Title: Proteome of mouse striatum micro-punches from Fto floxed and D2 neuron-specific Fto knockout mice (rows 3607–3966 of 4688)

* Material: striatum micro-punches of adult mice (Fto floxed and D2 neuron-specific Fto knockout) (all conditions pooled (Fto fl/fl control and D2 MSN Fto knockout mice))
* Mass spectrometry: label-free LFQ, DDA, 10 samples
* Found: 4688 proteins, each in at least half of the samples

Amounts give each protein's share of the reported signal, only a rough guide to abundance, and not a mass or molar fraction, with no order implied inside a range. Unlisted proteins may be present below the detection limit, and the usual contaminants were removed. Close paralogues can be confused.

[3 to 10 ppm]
* 2410002F23Rik (RIKEN cDNA 2410002F23 gene)
* Abhd11 (sn-1-specific diacylglycerol lipase ABHD11)
* Acbd5 (Acyl-CoA-binding domain-containing protein 5)
* Acsl4 (Long-chain-fatty-acid--CoA ligase 4)
* Acsl5 (Long-chain-fatty-acid--CoA ligase 5)
* Adcy1 (Adenylate cyclase type 1)
* Adgrl2 (Adhesion G protein-coupled receptor L2)
* Adi1 (Acireductone dioxygenase)
* Adnp (Activity-dependent neuroprotector homeobox protein)
* Agps (Alkyldihydroxyacetonephosphate synthase, peroxisomal)
* Ahsg (Alpha-2-HS-glycoprotein)
* Akap1 (A-kinase anchor protein 1, mitochondrial)
* Akt2 (RAC-beta serine/threonine-protein kinase)
* Amt (Aminomethyltransferase, mitochondrial)
* Ap1s1 (AP-1 complex subunit sigma-1A)
* Apip (Methylthioribulose-1-phosphate dehydratase)
* Aprt (Adenine phosphoribosyltransferase)
* Arhgap12 (Rho GTPase-activating protein 12)
* Arhgap39 (Rho GTPase-activating protein 39)
* Arhgef18 (Rho guanine nucleotide exchange factor 18)
* Arl6 (ADP-ribosylation factor-like protein 6)
* Armcx2 (Armadillo repeat-containing X-linked protein 2)
* Armcx3 (Armadillo repeat-containing X-linked protein 3)
* Asph (Aspartyl/asparaginyl beta-hydroxylase)
* Atxn3 (Ataxin-3)
* Bcl2l1 (Bcl-2-like protein 1)
* Bloc1s2 (Biogenesis of lysosome-related organelles complex 1 subunit 2)
* Bmerb1 (bMERB domain-containing protein 1)
* Borcs6 (BLOC-1-related complex subunit 6)
* Bpnt2 (Golgi-resident adenosine 3',5'-bisphosphate 3'-phosphatase)
* Brinp1 (BMP/retinoic acid-inducible neural-specific protein 1)
* Bsdc1 (BSD domain-containing protein 1)
* Bzw2 (eIF5-mimic protein 1)
* Cacng2 (Voltage-dependent calcium channel gamma-2 subunit)
* Cbs (Cystathionine beta-synthase)
* Ccdc28a (Coiled-coil domain containing 28A)
* Ccdc85a (Coiled-coil domain-containing protein 85A)
* Ccdc91 (Coiled-coil domain-containing protein 91)
* Cd2ap (CD2-associated protein)
* Cda (Cytidine deaminase)
* Cdh8 (Cadherin-8)
* Celsr2 (Cadherin EGF LAG seven-pass G-type receptor 2)
* Cep97 (Centrosomal protein of 97 kDa)
* Cert1 (Ceramide transfer protein)
* Chid1 (Chitinase domain-containing protein 1)
* Chn1 (N-chimaerin)
* Cisd3 (CDGSH iron-sulfur domain-containing protein 3, mitochondrial)
* Cluh (Clustered mitochondria protein homolog)
* Cmtm4 (CKLF-like MARVEL transmembrane domain-containing protein 4)
* Cnot2 (CCR4-NOT transcription complex subunit 2)
* Cnot3 (CCR4-NOT transcription complex subunit 3)
* Cnot9 (CCR4-NOT transcription complex subunit 9)
* Cntn3 (Contactin-3)
* Cog7 (Conserved oligomeric Golgi complex subunit 7)
* Commd6 (COMM domain-containing protein 6)
* Coq7 (NADPH-dependent 3-demethoxyubiquinone 3-hydroxylase, mitochondrial)
* Cpne2 (Copine-2)
* Creb1 (Cyclic AMP-responsive element-binding protein 1)
* Crot (Peroxisomal carnitine O-octanoyltransferase)
* Crybb1 (Beta-crystallin B1)
* Cstf3 (Cleavage stimulation factor subunit 3)
* Ctnnbl1 (Beta-catenin-like protein 1)
* Ctu2 (Cytoplasmic tRNA 2-thiolation protein 2)
* Cwc15 (Spliceosome-associated protein CWC15 homolog)
* Dcakd (Dephospho-CoA kinase domain-containing protein)
* Ddx19a (ATP-dependent RNA helicase DDX19A)
* Ddx3y (ATP-dependent RNA helicase DDX3Y)
* Ddx46 (Probable ATP-dependent RNA helicase DDX46)
* Dennd4b (DENN domain-containing protein 4B)
* Dgkd (Diacylglycerol kinase delta)
* Dgkg (Diacylglycerol kinase gamma)
* Dhcr7 (7-dehydrocholesterol reductase)
* Dhrs7b (Dehydrogenase/reductase SDR family member 7B)
* Dido1 (Death-inducer obliterator 1)
* Dnajb12 (DnaJ homolog subfamily B member 12)
* Dnajc24 (DnaJ homolog subfamily C member 24)
* Dnajc9 (DnaJ homolog subfamily C member 9)
* Doc2a (Double C2-like domain-containing protein alpha)
* Dop1b (Protein DOP1B)
* Drd1 (D(1A) dopamine receptor)
* Dusp19 (Dual specificity protein phosphatase 19)
* Dynlt3 (Dynein light chain Tctex-type 3)
* Efnb1 (Ephrin-B1)
* Eif2b1 (Translation initiation factor eIF2B subunit alpha)
* Eif2b3 (Translation initiation factor eIF2B subunit gamma)
* Elp2 (Elongator complex protein 2)
* Elp3 (Elongator complex protein 3)
* Eno3 (Beta-enolase)
* Eny2 (Transcription and mRNA export factor ENY2)
* Epb41l4b (Erythrocyte membrane protein band 4.1 like 4b)
* Epg5 (Ectopic P granules protein 5 homolog)
* Eps8 (Epidermal growth factor receptor kinase substrate 8)
* Exoc6 (Exocyst complex component 6)
* Fam120b (Constitutive coactivator of peroxisome proliferator-activated receptor gamma)
* Fbl (rRNA 2'-O-methyltransferase fibrillarin)
* Fchsd2 (F-BAR and double SH3 domains protein 2)
* Fgf1 (Fibroblast growth factor 1)
* Fibp (Acidic fibroblast growth factor intracellular-binding protein)
* Fip1l1 (Pre-mRNA 3'-end-processing factor FIP1)
* Flrt3 (Leucine-rich repeat transmembrane protein FLRT3)
* Fntb (Protein farnesyltransferase subunit beta)
* Foxp1 (Forkhead box protein P1)
* Fuom (Fucose mutarotase)
* Gabrb1 (Gamma-aminobutyric acid receptor subunit beta-1)
* Gabrg2 (Gamma-aminobutyric acid receptor subunit gamma-2)
* Galk2 (N-acetylgalactosamine kinase)
* Gfra1 (GDNF family receptor alpha-1)
* Ggt1 (Glutathione hydrolase 1 proenzyme)
* Gid8 (Glucose-induced degradation protein 8 homolog)
* Gldc (Glycine dehydrogenase (decarboxylating), mitochondrial)
* Glipr2 (Golgi-associated plant pathogenesis-related protein 1)
* Gm2a (Ganglioside GM2 activator)
* Gns (N-acetylglucosamine-6-sulfatase)
* Golga4 (Golgin subfamily A member 4)
* Golga5 (Golgin subfamily A member 5)
* Golt1b (Vesicle transport protein GOT1B)
* Gpsm2 (G-protein-signaling modulator 2)
* Grid2 (Glutamate receptor ionotropic, delta-2)
* Grik5 (Glutamate receptor ionotropic, kainate 5)
* Grm4 (Metabotropic glutamate receptor 4)
* Gtf2f2 (General transcription factor IIF subunit 2)
* Haghl (Hydroxyacylglutathione hydrolase-like protein)
* Hdgfl2 (Hepatoma-derived growth factor-related protein 2)
* Hdhd3 (Haloacid dehalogenase-like hydrolase domain-containing protein 3)
* Hivep2 (Transcription factor HIVEP2)
* Hmgn5 (High mobility group nucleosome-binding domain-containing protein 5)
* Hpcal1 (Hippocalcin-like protein 1)
* Hspa12b (Heat shock 70 kDa protein 12B)
* Hspa13 (Heat shock 70 kDa protein 13)
* Hspb1 (Heat shock protein beta-1)
* Iah1 (Isoamyl acetate-hydrolyzing esterase 1 homolog)
* Idi1 (Isopentenyl-diphosphate Delta-isomerase 1)
* Ik (Protein Red)
* Ikbkg (NF-kappa-B essential modulator)
* Il1rap (Interleukin-1 receptor accessory protein)
* Inpp5j (Phosphatidylinositol 4,5-bisphosphate 5-phosphatase A)
* Ints3 (Integrator complex subunit 3)
* Isoc2a (Isochorismatase domain-containing protein 2A)
* Jpt2 (Jupiter microtubule associated homolog 2)
* Kcnb1 (Potassium voltage-gated channel subfamily B member 1)
* Kcnd3 (A-type voltage-gated potassium channel KCND3)
* Kcnq3 (Potassium voltage-gated channel subfamily KQT member 3)
* Kcnq5 (Potassium voltage-gated channel subfamily KQT member 5)
* Kcnt1 (Potassium channel subfamily T member 1)
* Klhl22 (Kelch-like protein 22)
* Krit1 (Krev interaction trapped protein 1)
* Lama5 (Laminin subunit alpha-5)
* Larp6 (La-related protein 6)
* Lemd3 (Inner nuclear membrane protein Man1)
* Lingo3 (Leucine-rich repeat and immunoglobulin-like domain-containing nogo receptor-interacting protein 3)
* Lman2 (Vesicular integral-membrane protein VIP36)
* Lmcd1 (LIM and cysteine-rich domains protein 1)
* Lrrc8c (Volume-regulated anion channel subunit LRRC8C)
* Lrrfip1 (Leucine-rich repeat flightless-interacting protein 1)
* Lrrfip2 (Leucine-rich repeat flightless-interacting protein 2)
* Lrrtm3 (Leucine-rich repeat transmembrane neuronal protein 3)
* Lrrtm4 (Leucine-rich repeat transmembrane neuronal protein 4)
* Lsm12 (Protein LSM12)
* Macrod1 (ADP-ribose glycohydrolase MACROD1)
* Maip1 (m-AAA protease-interacting protein 1, mitochondrial)
* Map3k5 (Mitogen-activated protein kinase kinase kinase 5)
* Mb21d2 (Nucleotidyltransferase MB21D2)
* Mcam (Cell surface glycoprotein MUC18)
* Mcee (Methylmalonyl-CoA epimerase, mitochondrial)
* Metap1 (Methionine aminopeptidase 1)
* Mfap1 (Microfibrillar-associated protein 1)
* Mob2 (MOB kinase activator 2)
* Mocs2 (Molybdopterin synthase sulfur carrier subunit)
* Mpdu1 (Mannose-P-dolichol utilization defect 1 protein)
* Mrpl2 (Large ribosomal subunit protein uL2m)
* Mrpl24 (Large ribosomal subunit protein uL24m)
* Mrpl45 (Large ribosomal subunit protein mL45)
* Mrpl53 (Large ribosomal subunit protein mL53)
* Mrpl58 (Large ribosomal subunit protein mL62)
* Mrps11 (Small ribosomal subunit protein uS11m)
* Mrps15 (Small ribosomal subunit protein uS15m)
* Mrps27 (Small ribosomal subunit protein mS27)
* Mrps5 (Small ribosomal subunit protein uS5m)
* mt-Nd2 (NADH-ubiquinone oxidoreductase chain 2)
* Mtmr6 (Phosphatidylinositol-3,5-bisphosphate 3-phosphatase MTMR6)
* Mtus2 (Microtubule-associated tumor suppressor candidate 2 homolog)
* Mvk (Mevalonate kinase)
* Mycbp (c-Myc-binding protein)
* Myo1c (Unconventional myosin-Ic)
* Myrip (Rab effector MyRIP)
* Nanp (N-acylneuraminate-9-phosphatase)
* Nap1l5 (Nucleosome assembly protein 1-like 5)
* Naprt (Nicotinate phosphoribosyltransferase)
* Ncbp1 (Nuclear cap-binding protein subunit 1)
* Ndufaf1 (Complex I intermediate-associated protein 30, mitochondrial)
* Ngb (Neuroglobin)
* Nherf2 (Na(+)/H(+) exchange regulatory cofactor NHE-RF2)
* Nid1 (Nidogen-1)
* Nmnat3 (Nicotinamide/nicotinic acid mononucleotide adenylyltransferase 3)
* Npl (N-acetylneuraminate lyase)
* Nrip2 (Nuclear receptor-interacting protein 2)
* Nsmf (NMDA receptor synaptonuclear signaling and neuronal migration factor)
* Nudt16 (U8 snoRNA-decapping enzyme)
* Nup133 (Nuclear pore complex protein Nup133)
* Nup43 (Nucleoporin Nup43)
* Nyap1 (Neuronal tyrosine-phosphorylated phosphoinositide-3-kinase adapter 1)
* Otud4 (OTU domain-containing protein 4)
* Otud7a (OTU domain-containing protein 7A)
* P0C913 (Overexpressed in colon carcinoma 1 protein homolog)
* Pacsin3 (Protein kinase C and casein kinase II substrate protein 3)
* Pals1 (Protein PALS1)
* Pank2 (Pantothenate kinase 2, mitochondrial)
* Papss1 (Bifunctional 3'-phosphoadenosine 5'-phosphosulfate synthase 1)
* Pbxip1 (Pre-B-cell leukemia transcription factor-interacting protein 1)
* Pcdh17 (Protocadherin 17)
* Pcf11 (Pre-mRNA cleavage complex 2 protein Pcf11)
* Pcmtd1 (Protein-L-isoaspartate O-methyltransferase domain-containing protein 1)
* Pde12 (2',5'-phosphodiesterase 12)
* Pde8a (High affinity cAMP-specific and IBMX-insensitive 3',5'-cyclic phosphodiesterase 8A)
* Pgm2 (Phosphopentomutase)
* Phaf1 (Phagosome assembly factor 1)
* Phldb1 (Pleckstrin homology-like domain family B member 1)
* Pi4kb (Phosphatidylinositol 4-kinase beta)
* Pianp (PILR alpha-associated neural protein)
* Pja2 (E3 ubiquitin-protein ligase Praja-2)
* Plcb3 (1-phosphatidylinositol 4,5-bisphosphate phosphodiesterase beta-3)
* Plekha1 (Pleckstrin homology domain-containing family A member 1)
* Plekhb1 (Pleckstrin homology domain-containing family B member 1)
* Plppr2 (Phospholipid phosphatase-related protein type 2)
* Pnp2 (Purine nucleoside phosphorylase)
* Polr2c (DNA-directed RNA polymerase II subunit RPB3)
* Polr2h (DNA-directed RNA polymerases I, II, and III subunit RPABC3)
* Pomgnt2 (Protein O-linked-mannose beta-1,4-N-acetylglucosaminyltransferase 2)
* Ppil3 (Peptidyl-prolyl cis-trans isomerase-like 3)
* Ppox (Protoporphyrinogen oxidase)
* Ppp1r16a (Protein phosphatase 1 regulatory subunit 16A)
* Prkaa2 (5'-AMP-activated protein kinase catalytic subunit alpha-2)
* Prpf31 (U4/U6 small nuclear ribonucleoprotein Prp31)
* Prrc2b (Protein PRRC2B)
* Ptp4a1 (Protein tyrosine phosphatase type IVA 1)
* Rab28 (Ras-related protein Rab-28)
* Rab30 (Ras-related protein Rab-30)
* Ralb (Ras-related protein Ral-B)
* Ranbp6 (Ran-binding protein 6)
* Ranbp9 (Ran-binding protein 9)
* Rars2 (Probable arginine--tRNA ligase, mitochondrial)
* Rasgrp1 (RAS guanyl-releasing protein 1)
* Rbfox3 (RNA binding protein fox-1 homolog 3)
* Rbm10 (RNA-binding protein 10)
* Rbm15 (RNA-binding protein 15)
* Rbm22 (Pre-mRNA-splicing factor RBM22)
* Rbm25 (RNA-binding protein 25)
* Rbm26 (RNA-binding protein 26)
* Rdh13 (Retinol dehydrogenase 13)
* Retreg2 (Reticulophagy regulator 2)
* Retreg3 (Reticulophagy regulator 3)
* Rhot2 (Mitochondrial Rho GTPase 2)
* Ric8b (Chaperone Ric-8B)
* Ripor1 (Rho family-interacting cell polarization regulator 1)
* Rit2 (GTP-binding protein Rit2)
* Rmnd1 (Required for meiotic nuclear division protein 1 homolog)
* Rnf14 (E3 ubiquitin-protein ligase RNF14)
* RO60 (RNA-binding protein Ro60)
* Rpa1 (Replication protein A 70 kDa DNA-binding subunit)
* Rpl22l1 (Ribosomal protein eL22-like 1)
* Rpl34 (Large ribosomal subunit protein eL34)
* Rps6ka3 (Ribosomal protein S6 kinase alpha-3)
* Rsl1d1 (Ribosomal L1 domain-containing protein 1)
* Rsu1 (Ras suppressor protein 1)
* Rufy1 (RUN and FYVE domain-containing protein 1)
* Rundc3a (RUN domain-containing protein 3A)
* Samhd1 (Deoxynucleoside triphosphate triphosphohydrolase SAMHD1)
* Sardh (Sarcosine dehydrogenase, mitochondrial)
* Scai (Protein SCAI)
* Scn3b (Sodium channel regulatory subunit beta-3)
* Scn8a (Sodium channel protein type 8 subunit alpha)
* Sco1 (Protein SCO1 homolog, mitochondrial)
* Sec14l3 (SEC14-like 3 (S. cerevisiae))
* Sec63 (Translocation protein SEC63 homolog)
* Selenoo (Protein adenylyltransferase SelO, mitochondrial)
* Sema7a (Semaphorin-7A)
* Serpinb9 (Leukocyte elastase inhibitor)
* Sestd1 (SEC14 domain and spectrin repeat-containing protein 1)
* Setd3 (Actin-histidine N-methyltransferase)
* Sharpin (Sharpin)
* Sike1 (Suppressor of IKBKE 1)
* Slc20a2 (Sodium-dependent phosphate transporter 2)
* Slc25a36 (Solute carrier family 25 member 36)
* Slc25a44 (Solute carrier family 25 member 44)
* Slc30a1 (Proton-coupled zinc antiporter SLC30A1)
* Slc35g2 (Solute carrier family 35 member G2)
* Slc4a8 (Electroneutral sodium bicarbonate exchanger 1)
* Slc6a6 (Sodium- and chloride-dependent taurine transporter)
* Slirp (SRA stem-loop-interacting RNA-binding protein, mitochondrial)
* Smad3 (Mothers against decapentaplegic homolog 3)
* Smarcb1 (SWI/SNF-related matrix-associated actin-dependent regulator of chromatin subfamily B member 1)
* Smg1 (Serine/threonine-protein kinase SMG1)
* Snx17 (Sorting nexin-17)
* Snx19 (Sorting nexin-19)
* Sorl1 (Sortilin-related receptor)
* Sowaha (Ankyrin repeat domain-containing protein SOWAHA)
* Spcs1 (Signal peptidase complex subunit 1)
* Spcs3 (Signal peptidase complex subunit 3)
* Sphk2 (Sphingosine kinase 2)
* Spock2 (Testican-2)
* Spred1 (Sprouty-related, EVH1 domain-containing protein 1)
* Sqstm1 (Sequestosome-1)
* Srp14 (Signal recognition particle 14 kDa protein)
* Srpra (Signal recognition particle receptor subunit alpha)
* Ss18l1 (Calcium-responsive transactivator)
* Ssr1 (Translocon-associated protein subunit alpha)
* Stambp (STAM-binding protein)
* Stk11 (Serine/threonine-protein kinase STK11)
* Stom (Stomatin)
* Strbp (Spermatid perinuclear RNA-binding protein)
* Stx2 (Syntaxin-2)
* Syt11 (Synaptotagmin-11)
* Sytl5 (Synaptotagmin-like protein 5)
* Tacc2 (Transforming acidic coiled-coil-containing protein 2)
* Taco1 (Translational activator of cytochrome c oxidase 1)
* Tapt1 (Transmembrane anterior posterior transformation protein 1)
* Tax1bp1 (Tax1-binding protein 1 homolog)
* Tbc1d13 (TBC1 domain family member 13)
* Tbc1d5 (TBC1 domain family member 5)
* Tbcel (Tubulin-specific chaperone cofactor E-like protein)
* Tbl1xr1 (F-box-like/WD repeat-containing protein TBL1XR1)
* Tbl2 (Transducin beta-like protein 2)
* Tcaf1 (TRPM8 channel-associated factor 1)
* Tdrd7 (Tudor domain-containing protein 7)
* Tenm1 (Teneurin-1)
* Timm17b (Mitochondrial import inner membrane translocase subunit Tim17-B)
* Tm9sf3 (Transmembrane 9 superfamily member 3)
* Tmcc1 (Transmembrane and coiled-coil domains protein 1)
* Tmco1 (Calcium load-activated calcium channel)
* Tmed4 (Transmembrane emp24 domain-containing protein 4)
* Tmed7 (Transmembrane emp24 domain-containing protein 7)
* Tmed8 (Protein TMED8)
* Tmem222 (Transmembrane protein 222)
* Tra2a (Transformer-2 protein homolog alpha)
* Trir (Telomerase RNA component interacting RNase)
* Ttc33 (Tetratricopeptide repeat protein 33)
* Txlna (Alpha-taxilin)
* Ube2f (NEDD8-conjugating enzyme UBE2F)
* Ube2h (Ubiquitin-conjugating enzyme E2 H)
* Ubp1 (Upstream-binding protein 1)
* Ubtf (Nucleolar transcription factor 1)
* Ufl1 (E3 UFM1-protein ligase 1)
* Ulk1 (Serine/threonine-protein kinase ULK1)
* Unk (RING finger protein unkempt homolog)
* Uprt (Uracil phosphoribosyltransferase homolog)
* Vars2 (Valine--tRNA ligase, mitochondrial)
* Vps25 (Vacuolar protein-sorting-associated protein 25)
* Vps35l (VPS35 endosomal protein-sorting factor-like)
* Washc1 (WASH complex subunit 1)
* Washc4 (WASH complex subunit 4)
* Wdr45 (WD repeat domain phosphoinositide-interacting protein 4)
* Wdr5 (WD repeat-containing protein 5)
* Xpo5 (Exportin-5)
* Xpot (Exportin-T)
* Xrn1 (5'-3' exoribonuclease 1)
* Yes1 (Tyrosine-protein kinase Yes)
* Zc3h18 (Zinc finger CCCH domain-containing protein 18)
* Zfyve19 (Abscission/NoCut checkpoint regulator)
* Zmpste24 (CAAX prenyl protease 1 homolog)
* Znrd2 (Protein ZNRD2)